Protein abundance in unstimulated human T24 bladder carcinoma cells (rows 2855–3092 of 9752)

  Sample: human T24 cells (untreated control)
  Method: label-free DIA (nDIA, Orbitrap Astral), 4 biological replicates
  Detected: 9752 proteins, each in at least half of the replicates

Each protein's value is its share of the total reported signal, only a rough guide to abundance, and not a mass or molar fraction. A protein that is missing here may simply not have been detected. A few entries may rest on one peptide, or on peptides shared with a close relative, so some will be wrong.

Rank	Gene	Name	Share (ppm)
2855	PPP2R1B	Serine/threonine-protein phosphatase 2A 65 kDa regulatory subunit A beta isoform	52
2856	GUK1	Guanylate kinase	52
2857	GBA1	Lysosomal acid glucosylceramidase	52
2858	RRAGD	Ras-related GTP-binding protein D	52
2859	UBE2Z	Ubiquitin-conjugating enzyme E2 Z	52
2860	ATP13A1	Endoplasmic reticulum transmembrane helix translocase	52
2861	FOXRED1	FAD-dependent oxidoreductase domain-containing protein 1	52
2862	NEK7	Serine/threonine-protein kinase Nek7	52
2863	CUL5	Cullin-5	52
2864	DOCK9	Dedicator of cytokinesis protein 9	52
2865	ACSF2	Medium-chain acyl-CoA ligase ACSF2, mitochondrial	52
2866	KDM6B	Lysine-specific demethylase 6B	52
2867	CHD8	Chromodomain-helicase-DNA-binding protein 8	52
2868	RPRD2	Regulation of nuclear pre-mRNA domain-containing protein 2	52
2869	CIP2A	Protein CIP2A	52
2870	ZFR	Zinc finger RNA-binding protein	52
2871	AFDN	Afadin	52
2872	TFCP2	Alpha-globin transcription factor CP2	52
2873	PWP1	Periodic tryptophan protein 1 homolog	52
2874	NACC1	Nucleus accumbens-associated protein 1	52
2875	GRIPAP1	GRIP1-associated protein 1	51
2876	TAP1	Antigen peptide transporter 1	51
2877	PNPLA8	Calcium-independent phospholipase A2-gamma	51
2878	FBN2	Fibrillin-2	51
2879	GPC1	Glypican-1	51
2880	SKIC2	Superkiller complex protein 2	51
2881	NDC80	Kinetochore protein NDC80 homolog	51
2882	UTP18	U3 small nucleolar RNA-associated protein 18 homolog	51
2883	ISOC2	Isochorismatase domain-containing protein 2	51
2884	TRIQK	Triple QxxK/R motif-containing protein	51
2885	SRPK2	SRSF protein kinase 2	51
2886	GOLPH3L	Golgi phosphoprotein 3-like	51
2887	PPIE	Peptidyl-prolyl cis-trans isomerase E	51
2888	CLPTM1L	Lipid scramblase CLPTM1L	51
2889	DHRS1	Dehydrogenase/reductase SDR family member 1	51
2890	TMEM245	Transmembrane protein 245	51
2891	DDX54	ATP-dependent RNA helicase DDX54	51
2892	NUBP2	Cytosolic Fe-S cluster assembly factor NUBP2	51
2893	NOC3L	Nucleolar complex protein 3 homolog	51
2894	MMUT	Methylmalonyl-CoA mutase, mitochondrial	51
2895	ERCC6L	DNA excision repair protein ERCC-6-like	51
2896	INPP5F	Phosphatidylinositide phosphatase SAC2	51
2897	JUND	Transcription factor JunD	51
2898	YIF1A	Protein YIF1A	51
2899	DNMBP	Dynamin-binding protein	51
2900	SIN3A	Paired amphipathic helix protein Sin3a	51
2901	CEP250	Centrosome-associated protein CEP250	51
2902	DIDO1	Death-inducer obliterator 1	51
2903	EREG	Proepiregulin	51
2904	SUPT6H	Transcription elongation factor SPT6	51
2905	GPRC5A	Retinoic acid-induced protein 3	51
2906	NOP16	Nucleolar protein 16	51
2907	RASD1	Dexamethasone-induced Ras-related protein 1	51
2908	TTC4	Tetratricopeptide repeat protein 4	51
2909	SEC24B	Protein transport protein Sec24B	51
2910	AMDHD2	N-acetylglucosamine-6-phosphate deacetylase	51
2911	PNPLA6	Patatin-like phospholipase domain-containing protein 6	51
2912	AP1M2	AP-1 complex subunit mu-2	51
2913	CSNK1D	Casein kinase I isoform delta	51
2914	P3H3	Prolyl 3-hydroxylase 3	51
2915	DOHH	Deoxyhypusine hydroxylase	51
2916	PI4K2A	Phosphatidylinositol 4-kinase type 2-alpha	51
2917	DECR2	Peroxisomal 2,4-dienoyl-CoA reductase [(3E)-enoyl-CoA-producing]	51
2918	SUN2	SUN domain-containing protein 2	51
2919	MYO1F	Unconventional myosin-If	50
2920	DNAAF5	Dynein axonemal assembly factor 5	50
2921	WDR4	tRNA (guanine-N(7)-)-methyltransferase non-catalytic subunit WDR4	50
2922	METTL26	Methyltransferase-like 26	50
2923	SMARCE1	SWI/SNF-related matrix-associated actin-dependent regulator of chromatin subfamily E member 1	50
2924	TLE1	Transducin-like enhancer protein 1	50
2925	VPS25	Vacuolar protein-sorting-associated protein 25	50
2926	NIFK	MKI67 FHA domain-interacting nucleolar phosphoprotein	50
2927	GMDS	GDP-mannose 4,6 dehydratase	50
2928	AGPAT3	1-acyl-sn-glycerol-3-phosphate acyltransferase gamma	50
2929	ARMCX3	Armadillo repeat-containing X-linked protein 3	50
2930	FOXK1	Forkhead box protein K1	50
2931	MRPL20	Large ribosomal subunit protein bL20m	50
2932	TSSC4	U5 small nuclear ribonucleoprotein TSSC4	50
2933	SEL1L	Protein sel-1 homolog 1	50
2934	TACSTD2	Tumor-associated calcium signal transducer 2	50
2935	RABGGTB	Geranylgeranyl transferase type-2 subunit beta	50
2936	C8orf82	UPF0598 protein C8orf82	50
2937	GGA2	ADP-ribosylation factor-binding protein GGA2	50
2938	EXOSC5	Exosome complex component RRP46	50
2939	UBE4A	Ubiquitin conjugation factor E4 A	50
2940	CENPF	Centromere protein F	50
2941	IDH3G	Isocitrate dehydrogenase [NAD] subunit gamma, mitochondrial	50
2942	UBE3C	Ubiquitin-protein ligase E3C	50
2943	SNRNP27	U4/U6.U5 small nuclear ribonucleoprotein 27 kDa protein	50
2944	GTPBP1	GTP-binding protein 1	50
2945	SGPL1	Sphingosine-1-phosphate lyase 1	50
2946	SNX17	Sorting nexin-17	50
2947	RHOT1	Mitochondrial Rho GTPase 1	50
2948	CRAT	Carnitine O-acetyltransferase	50
2949	RIOX2	Ribosomal oxygenase 2	50
2950	CIAO2B	Cytosolic iron-sulfur assembly component 2B	50
2951	GALNT12	Polypeptide N-acetylgalactosaminyltransferase 12	50
2952	ATPAF1	ATP synthase mitochondrial F1 complex assembly factor 1	50
2953	NUP54	Nucleoporin p54	50
2954	MTX2	Metaxin-2	50
2955	SHC3	SHC-transforming protein 3	50
2956	NUMB	Protein numb homolog	50
2957	THOC1	THO complex subunit 1	50
2958	FAM114A1	Protein NOXP20	50
2959	SLC25A12	Electrogenic aspartate/glutamate antiporter SLC25A12, mitochondrial	50
2960	DNAJC13	DnaJ homolog subfamily C member 13	50
2961	PSME3IP1	PSME3-interacting protein	49
2962	TMX2	Thioredoxin-related transmembrane protein 2	49
2963	STAT6	Signal transducer and activator of transcription 6	49
2964	CASP8	Caspase-8	49
2965	SRPK1	SRSF protein kinase 1	49
2966	TMTC3	Protein O-mannosyl-transferase TMTC3	49
2967	MAPK10	Mitogen-activated protein kinase 10	49
2968	UBL4A	Ubiquitin-like protein 4A	49
2969	CISD1	CDGSH iron-sulfur domain-containing protein 1	49
2970	RABEP2	Rab GTPase-binding effector protein 2	49
2971	TOE1	Target of EGR1 protein 1	49
2972	USP24	Ubiquitin carboxyl-terminal hydrolase 24	49
2973	GABARAPL1	Gamma-aminobutyric acid receptor-associated protein-like 1	49
2974	COMMD9	COMM domain-containing protein 9	49
2975	ASCC3	Activating signal cointegrator 1 complex subunit 3	49
2976	NHERF2	Na(+)/H(+) exchange regulatory cofactor NHE-RF2	49
2977	CSRP2	Cysteine and glycine-rich protein 2	49
2978	DNTTIP2	Deoxynucleotidyltransferase terminal-interacting protein 2	49
2979	JMJD6	Bifunctional arginine demethylase and lysyl-hydroxylase JMJD6	49
2980	TATDN1	Deoxyribonuclease TATDN1	49
2981	NOC4L	Nucleolar complex protein 4 homolog	49
2982	ALDH16A1	Aldehyde dehydrogenase family 16 member A1	49
2983	GCA	Grancalcin	49
2984	LACTB	Serine beta-lactamase-like protein LACTB, mitochondrial	49
2985	CC2D1A	Coiled-coil and C2 domain-containing protein 1A	49
2986	TOMM5	Mitochondrial import receptor subunit TOM5 homolog	49
2987	CAMK2G	Calcium/calmodulin-dependent protein kinase type II subunit gamma	49
2988	MCMBP	Mini-chromosome maintenance complex-binding protein	49
2989	FMR1	Fragile X messenger ribonucleoprotein 1	49
2990	HARS2	Histidine--tRNA ligase, mitochondrial	49
2991	CDK5RAP3	CDK5 regulatory subunit-associated protein 3	49
2992	NHLRC2	NHL repeat-containing protein 2	49
2993	APPL1	DCC-interacting protein 13-alpha	49
2994	SMYD5	Protein-lysine N-trimethyltransferase SMYD5	49
2995	HEXIM1	Protein HEXIM1	49
2996	POGLUT3	Protein O-glucosyltransferase 3	49
2997	CRYZL1	Quinone oxidoreductase-like protein 1	49
2998	SORT1	Sortilin	49
2999	HEATR3	HEAT repeat-containing protein 3	49
3000	RBBP5	Retinoblastoma-binding protein 5	49
3001	ISY1	Pre-mRNA-splicing factor ISY1 homolog	49
3002	MYD88	Myeloid differentiation primary response protein MyD88	49
3003	CFDP1	Craniofacial development protein 1	49
3004	ANO10	Anoctamin-10	49
3005	DLGAP5	Disks large-associated protein 5	48
3006	TRIP4	Activating signal cointegrator 1	48
3007	IQGAP2	Ras GTPase-activating-like protein IQGAP2	48
3008	MAN2B1	Lysosomal alpha-mannosidase	48
3009	ARFIP2	Arfaptin-2	48
3010	CTR9	RNA polymerase-associated protein CTR9 homolog	48
3011	GINS4	DNA replication complex GINS protein SLD5	48
3012	PURB	Transcriptional regulator protein Pur-beta	48
3013	PXN	Paxillin	48
3014	PLRG1	Pleiotropic regulator 1	48
3015	HNRNPLL	Heterogeneous nuclear ribonucleoprotein L-like	48
3016	MYO9A	Unconventional myosin-IXa	48
3017	SCO1	Protein SCO1 homolog, mitochondrial	48
3018	TAOK3	Serine/threonine-protein kinase TAO3	48
3019	SNF8	Vacuolar-sorting protein SNF8	48
3020	COX17	Cytochrome c oxidase copper chaperone	48
3021	BIN1	Myc box-dependent-interacting protein 1	48
3022	HMCES	Abasic site processing protein HMCES	48
3023	CWC15	Spliceosome-associated protein CWC15 homolog	48
3024	NFKB2	Nuclear factor NF-kappa-B p100 subunit	48
3025	NPTN	Neuroplastin	48
3026	TRIM33	E3 ubiquitin-protein ligase TRIM33	48
3027	CLASP2	CLIP-associating protein 2	48
3028	PRP4K	Serine/threonine-protein kinase PRP4 homolog	48
3029	SMARCC2	SWI/SNF complex subunit SMARCC2	48
3030	SH3PXD2B	SH3 and PX domain-containing protein 2B	48
3031	NUB1	NEDD8 ultimate buster 1	48
3032	THOC5	THO complex subunit 5	48
3033	GPAA1	GPI-anchor transamidase component GPAA1	48
3034	ARL2BP	ADP-ribosylation factor-like protein 2-binding protein	48
3035	NOP14	Nucleolar protein 14	48
3036	EHBP1L1	EH domain-binding protein 1-like protein 1	48
3037	RALB	Ras-related protein Ral-B	48
3038	USP48	Ubiquitin carboxyl-terminal hydrolase 48	48
3039	LPCAT1	Lysophosphatidylcholine acyltransferase 1	48
3040	RCL1	RNA 3'-terminal phosphate cyclase-like protein	47
3041	CHAF1B	Chromatin assembly factor 1 subunit B	47
3042	PPWD1	Peptidylprolyl isomerase domain and WD repeat-containing protein 1	47
3043	AGRN	Agrin	47
3044	CD109	CD109 antigen	47
3045	TACC1	Transforming acidic coiled-coil-containing protein 1	47
3046	ARMC8	Armadillo repeat-containing protein 8	47
3047	PBRM1	Protein polybromo-1	47
3048	CCDC134	Coiled-coil domain-containing protein 134	47
3049	POLR1D	DNA-directed RNA polymerases I and III subunit RPAC2	47
3050	NMRAL1	NmrA-like family domain-containing protein 1	47
3051	EMC3	ER membrane protein complex subunit 3	47
3052	GIT1	ARF GTPase-activating protein GIT1	47
3053	ABHD11	sn-1-specific diacylglycerol lipase ABHD11	47
3054	KIF1C	Kinesin-like protein KIF1C	47
3055	TCEAL4	Transcription elongation factor A protein-like 4	47
3056	PIK3C2A	Phosphatidylinositol 4-phosphate 3-kinase C2 domain-containing subunit alpha	47
3057	PHPT1	14 kDa phosphohistidine phosphatase	47
3058	CLPTM1	Putative lipid scramblase CLPTM1	47
3059	SPC25	Kinetochore protein Spc25	47
3060	SHPK	Sedoheptulokinase	47
3061	RETSAT	All-trans-retinol 13,14-reductase	47
3062	UPF2	Regulator of nonsense transcripts 2	47
3063	FILIP1L	Filamin A-interacting protein 1-like	47
3064	DDX56	Probable ATP-dependent RNA helicase DDX56	47
3065	COMMD10	COMM domain-containing protein 10	47
3066	FAR1	Fatty acyl-CoA reductase 1	47
3067	PACS1	Phosphofurin acidic cluster sorting protein 1	47
3068	SEC24A	Protein transport protein Sec24A	47
3069	NARS2	Asparaginyl-tRNA synthetase	47
3070	CCDC25	Coiled-coil domain-containing protein 25	47
3071	PDHX	Pyruvate dehydrogenase protein X component, mitochondrial	47
3072	ITPRID2	Protein ITPRID2	47
3073	ARRB1	Beta-arrestin-1	47
3074	SURF1	Surfeit locus protein 1	47
3075	UQCRFS1	Cytochrome b-c1 complex subunit Rieske, mitochondrial	47
3076	NDUFA7	NADH dehydrogenase [ubiquinone] 1 alpha subcomplex subunit 7	47
3077	GPD1L	Glycerol-3-phosphate dehydrogenase 1-like protein	47
3078	GATAD2A	Transcriptional repressor p66-alpha	47
3079	PDXP	Chronophin	47
3080	PPHLN1	Periphilin-1	47
3081	GOLT1B	Vesicle transport protein GOT1B	47
3082	CDC23	Cell division cycle protein 23 homolog	47
3083	EXOC5	Exocyst complex component 5	47
3084	EED	Polycomb protein EED	47
3085	IPO8	Importin-8	47
3086	SAP30BP	SAP30-binding protein	47
3087	TMED1	Transmembrane emp24 domain-containing protein 1	46
3088	UQCR11	Cytochrome b-c1 complex subunit 10	46
3089	APOOL	MICOS complex subunit MIC27	46
3090	APP	Amyloid-beta precursor protein	46
3091	SYT6	Synaptotagmin-6	46
3092	DCUN1D5	DCN1-like protein 5	46